**60S ribosomal export protein NMD3 (CELE_T25G3.3) in Caenorhabditis elegans**

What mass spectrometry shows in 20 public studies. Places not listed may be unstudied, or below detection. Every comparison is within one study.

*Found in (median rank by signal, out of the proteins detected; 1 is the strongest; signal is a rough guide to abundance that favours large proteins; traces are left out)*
whole animal; #1300 of 5000 (3 studies, 920 to 1300)
embryo; #880 of 1900 (1 study)
gonad; #1000 of 2500 (1 study)
young adult; #1500 of 5200 (2 studies, 1000 to 1900)
larva; #1200 of 3300 (1 study)
whole organism; #1700 of 4500 (5 studies, 1600 to 2600)
whole body; #1900 of 5100 (3 studies, 1600 to 2600)

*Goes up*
single whole adult Caenorhabditis elegans worms | adult day 10 vs adult day 1 | 1.8× (n=10)
whole daf-2(e1370) mutant Caenorhabditis elegans larvae | L3 larvae (exiting dauer) vs dauer larvae | 8.9× (n=3)
whole adult Caenorhabditis elegans worms fed E. coli HT115 | ncl-1 RNAi vs control RNAi at adult day 2 | 1.6× (n=5)
whole adult Caenorhabditis elegans worms fed E. coli HT115 | ncl-1 RNAi vs control RNAi at adult day 6 | 1.7× (n=5)
whole adult Caenorhabditis elegans worms fed E. coli HT115 | ncl-1 RNAi vs control RNAi at adult day 12 | 1.6× (n=5)

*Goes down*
whole Caenorhabditis elegans worms | ufd-3 mutant vs wild type | 4.1× (n=3)
soluble fraction of lysate from non-synchronized hsp-17 deletion Caenorhabditis elegans heated at 37 °C | added Hsp17 vs no added chaperone | 1.7× (n=4)
soluble fraction of lysate from non-synchronized hsp-17 deletion Caenorhabditis elegans heated at 37 °C | added Sip1 vs no added chaperone | 1.9× (n=4)
whole 4-day-old adult Caenorhabditis elegans EG1285 unc-47p::GFP GABAergic reporter worms | 200 µg/mL silica nanoparticles vs water mock control | 1.5× (n=6)

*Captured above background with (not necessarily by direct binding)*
TurboID proximity-labelling pull-downs from adult Caenorhabditis elegans | TurboID::NPP-14 pull-down vs TurboID::PIE-1 3'UTR control | 2.2× (n=3)
oligo(dT) pull-downs from young adult wild-type Caenorhabditis elegans worms | UV-crosslinked vs non-crosslinked oligo(dT) capture, wild type | quantified only in WT crosslinked (n=2)

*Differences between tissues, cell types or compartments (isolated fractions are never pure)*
Caenorhabditis elegans | gonad vs intestine, single-worm tissue | 4.4× higher (n=6)
Caenorhabditis elegans | gonad vs intestine, tissue pooled from five worms | 2× higher (n=4)